Rnf24 (RING finger protein 24) in Mus musculus

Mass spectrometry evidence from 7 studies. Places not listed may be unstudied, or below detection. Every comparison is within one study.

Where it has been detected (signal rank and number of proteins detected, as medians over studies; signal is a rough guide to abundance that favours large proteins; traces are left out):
• late 2-cell embryo  rank 2900 of 5200 (2 studies, 2800 to 3000)
• MII oocytes  rank 3000 of 5200 (2 studies, 2900 to 3200)
• late 1-cell embryo  rank 3200 of 5200 (2 studies, 3100 to 3200)
• ML-1 cells  rank 4800 of 7000 (1 study)

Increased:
• IL-4 vs untreated — cultured primary mouse mast cells — quantified only in IL-4 (n=4)
• IgE and IL-4 vs untreated — cultured primary mouse mast cells — quantified only in IgE + IL-4 (n=4)
• IL-4 and IL-33 vs untreated — cultured primary mouse mast cells — quantified only in IL-4 + IL-33 (n=4)
• IgE, IL-4 and IL-33 vs untreated — cultured primary mouse mast cells — quantified only in IgE + IL-4 + IL-33 (n=4)
• postnatal day 15 vs day 10 — oocytes isolated from mouse ovaries — 5.4-fold (n=6)

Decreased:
• morula vs 8-cell embryo — mouse oocytes and preimplantation embryos — 1.9-fold (n=3)

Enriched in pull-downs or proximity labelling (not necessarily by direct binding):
• LysoTag lysosome IP vs mock IP, VPS35 D620N — anti-HA pull-downs from immortalized mouse embryonic fibroblasts — quantified only in D620N lysosome IP (n=6)
• LysoTag lysosome IP vs mock IP — anti-HA pull-downs from homozygous VPS35 D620N knock-in mouse embryonic fibroblasts — 6-fold (n=6)

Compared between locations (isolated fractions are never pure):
• MoVes vs small EVs — extracellular vesicles from mouse 4T1 breast cancer cells — 4-fold lower (n=3)